Title: Dual oxidase 2 (DUOX2) in Homo sapiens

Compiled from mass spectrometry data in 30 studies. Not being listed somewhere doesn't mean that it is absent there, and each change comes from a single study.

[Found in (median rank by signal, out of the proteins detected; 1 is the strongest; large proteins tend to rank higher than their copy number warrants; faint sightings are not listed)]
urothelial tumoroids; #340 of 3800 (1 study)
induced hepatocytes; #810 of 5900 (1 study)
urothelial tumor cells; #790 of 3700 (1 study)
urine; #1000 of 2300 (1 study)
distal colon; #890 of 1600 (1 study)
CFPAC-1 cells; #1100 of 2300 (1 study)
intestinal organoid monolayers (Homo sapiens with microbial community); #1900 of 6300 (1 study)
proximal colon; #960 of 1600 (1 study)
granulosa cells; #1800 of 5200 (2 studies, 880 to 2700)
colorectal adenoma; #1900 of 5200 (2 studies, 1700 to 2100)
urinary bladder; #1900 of 4600 (1 study)
thyroid gland; #1900 of 4000 (1 study)
colon; #2300 of 4800 (1 study)
pancreatic stroma; #2500 of 5300 (1 study)
intestinal epithelial cell monolayers; #2600 of 5500 (1 study)
colon organoids; #2800 of 5400 (2 studies, 1700 to 3800)
exocrine pancreas parenchyma; #2900 of 5900 (1 study)
esophagus; #3000 of 6000 (1 study)
Merkel cell carcinoma xenograft tumor (Homo sapiens with Mus musculus); #4100 of 11000 (1 study)
colorectal tumor; #4100 of 8000 (2 studies)
iPSC-derived cardiomyocytes; #4200 of 6500 (1 study)
pancreatic tumor; #4800 of 8200 (2 studies, 4700 to 4900)

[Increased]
ulcerative colitis affected area vs non-affected area — ascending colon biopsies from pediatric patients — quantified only in UC affected (n=9)
differentiated cells vs stem cells — differentiated epithelial cells of human colon organoids grown in vitro vs stem cells of human colon organoids grown in vitro — 3x (n=3)
neoplastic parenchyma vs histologically healthy acinar parenchyma — microdissected parenchymal regions of pancreas from pancreatic ductal adenocarcinoma patients — 3.1x (n=9)
TGFB1 (10 ng/mL, 48 h) vs untreated — human HCCLM3 hepatocellular carcinoma cells — quantified only in TGFB1 (n=3)
flagellin plus LPS (24 h) vs no treatment — preterm infant-derived intestinal epithelial organoid monolayers — 1.6x (n=3)
Crohn's disease vs healthy control — intestinal biopsies (ileum or colon) from newly diagnosed, treatment-naive patients and healthy controls — 6.6x (n=67)
day 17 of differentiation vs day 0 iPSCs — human Ff-I01 iPSCs differentiated into hepatocyte-like cells in 2D culture — 5.3x (n=2)
day 21 of differentiation vs day 0 iPSCs — human Ff-I01 iPSCs differentiated into hepatocyte-like cells in 2D culture — 34x (n=3)
basal-out suspension culture vs Matrigel culture, both in differentiation medium for 6 days — human jejunal enteroids derived from adult stem cells — 68x (n=4)

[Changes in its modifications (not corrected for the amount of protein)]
S965 phosphorylation (Q9NRD8): GLP-1 (100 nM) vs buffer with 10 mM glucose — human pancreatic islets from an organ donor — 8.5x lower (n=4)